**SH3GLB1 Endophilin-B1 in Gallus gallus**

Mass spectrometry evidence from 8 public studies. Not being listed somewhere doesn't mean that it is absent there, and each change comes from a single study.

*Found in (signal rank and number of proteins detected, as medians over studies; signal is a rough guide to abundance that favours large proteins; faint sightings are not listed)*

liver — rank 1400 of 5300 (1 study)
brain — rank 1800 of 6300 (1 study)
DF-1 cells — rank 1300 of 2800 (1 study)
DF-1 cells (Gallus gallus with Infectious bursal disease virus) — rank 1600 of 2900 (1 study)
chondrogenic micromass culture — rank 2300 of 5900 (1 study)
bursa of Fabricius (Gallus gallus with Reticuloendotheliosis virus) — rank 2400 of 5600 (1 study)
DT40 cells — rank 2400 of 5100 (2 studies, 2000 to 2700)
midbrain — rank 3000 of 5800 (1 study)

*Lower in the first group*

chondrogenic micromass cultures from chicken embryonic limb bud chondroprogenitor cells | day 6 vs day 1 of chondrogenic culture | 3.2× (n=3)